PRT1 – Note:Similar to PRT1 Eukaryotic translation initiation factor 3 subunit B (Yarrowia lipolytica (strain CLIB 122 / E 150)), Yarrowia lipolytica

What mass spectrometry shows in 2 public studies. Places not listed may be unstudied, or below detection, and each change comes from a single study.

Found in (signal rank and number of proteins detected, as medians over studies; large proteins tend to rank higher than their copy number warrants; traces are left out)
- cultured cells: #440 of 4300 (2 studies, 190 to 690)

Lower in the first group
- 29 h vs 8 h, in Yarrowia lipolytica W29 cells in a time-course culture: 1.6x (n=2)
- 50 h vs 8 h, in Yarrowia lipolytica W29 cells in a time-course culture: 1.7x (n=3)